# PRKCA – Protein kinase C in Equus caballus

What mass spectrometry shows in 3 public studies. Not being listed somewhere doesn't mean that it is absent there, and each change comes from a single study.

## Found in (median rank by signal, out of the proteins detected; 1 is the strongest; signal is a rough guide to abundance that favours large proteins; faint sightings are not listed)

• articular cartilage: no. 840 of 3000 (1 study)
• left atrium: no. 1600 of 2500 (1 study)
• right atrium: no. 2900 of 4800 (1 study)